Title: Long-chain-fatty-acid--CoA ligase (fadD1) in Pseudomonas aeruginosa [Q9HYU4]

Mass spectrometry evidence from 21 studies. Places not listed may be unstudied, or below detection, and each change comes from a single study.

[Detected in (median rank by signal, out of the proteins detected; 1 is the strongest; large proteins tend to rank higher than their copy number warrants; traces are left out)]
- cultured cells (Pseudomonas aeruginosa with Pseudomonas phage WCHPA-P1)  rank 290 of 3400 (1 study)
- cultured cells (Pseudomonas aeruginosa with Pseudomonas phage phiKZ)  rank 310 of 3000 (2 studies, 300 to 320)
- cultured cells  rank 330 of 2700 (16 studies, middle half 270 to 450)
- intracellular in epithelial cells (Pseudomonas aeruginosa with Homo sapiens)  rank 780 of 4200 (1 study)
- pellicle biofilm  rank 550 of 1800 (1 study)

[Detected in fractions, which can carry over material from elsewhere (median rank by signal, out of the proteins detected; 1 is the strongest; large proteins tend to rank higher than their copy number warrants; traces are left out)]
- cultured cells, extracellular vesicles  rank 310 of 1800 (1 study)
- cultured cells, soluble fraction  rank 470 of 2200 (1 study)

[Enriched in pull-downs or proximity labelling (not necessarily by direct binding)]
- heme probe IW02 vs DMSO — probe-labelled, biotin-enriched proteins from Pseudomonas aeruginosa PAO1 cells — 2.8× (n=4)